== Fam216a (Protein FAM216A) in Mus musculus ==

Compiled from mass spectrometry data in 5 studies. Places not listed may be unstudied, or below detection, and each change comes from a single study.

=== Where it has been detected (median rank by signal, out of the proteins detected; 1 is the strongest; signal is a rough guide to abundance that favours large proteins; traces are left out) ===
  dorsal root ganglion	rank 2900 of 8800 (2 studies, 1700 to 4200)

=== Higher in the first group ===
  zygotene vs leptotene spermatocytes — sorted male germ cells from mouse testis — quantified only in Zygotene (n=3)
  early pachytene vs zygotene spermatocytes — sorted male germ cells from mouse testis — 2.1× (n=3)

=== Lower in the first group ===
  200 nM halofuginone (5 h) vs untreated, in eIF2α A/A cells — mouse embryonic fibroblasts with non-phosphorylatable eIF2α (S51A, A/A) — 1.5× (n=2)
  round spermatids vs late diplotene spermatocytes — sorted male germ cells from mouse testis — 1.7× (n=3)
  14-week-old vs 4-week-old females — sciatic nerve of C57BL/6J mice — 3.5× (n=3)

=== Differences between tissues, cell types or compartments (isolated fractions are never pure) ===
  dorsal spinal cord vs dorsal root ganglia — Mus musculus — quantified only in DRG (n=6)